SAUSA300_0195 (RpiR family transcriptional regulator), Staphylococcus aureus

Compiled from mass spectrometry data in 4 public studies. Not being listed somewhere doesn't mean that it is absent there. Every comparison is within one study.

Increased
  6 h vs 3 h of growth, in cells of Staphylococcus aureus USA300 LAC grown in TSB: 16× (n=4)
  16 h vs 3 h of growth, in cells of Staphylococcus aureus USA300 LAC grown in TSB: 28× (n=4)
  growth in milk vs growth on BHI, in Staphylococcus aureus JE2 (MRSA) cultures grown on agar: 6.2× (n=5)
  growth in milk vs growth on bovine serum, in Staphylococcus aureus JE2 (MRSA) cultures grown on agar: 17× (n=5)

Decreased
  500 µM 2,2-dipyridyl (6 h) vs untreated, in Staphylococcus aureus USA300 LAC wild-type cells grown in TSB: 16× (n=3)
  6 µM L15 (5 h) vs DMSO, in Staphylococcus aureus USA300 Lac (JE2) cells: 1.8× (n=4)
  growth on bovine serum vs growth on BHI, in Staphylococcus aureus JE2 (MRSA) cultures grown on agar: 2.5× (n=5)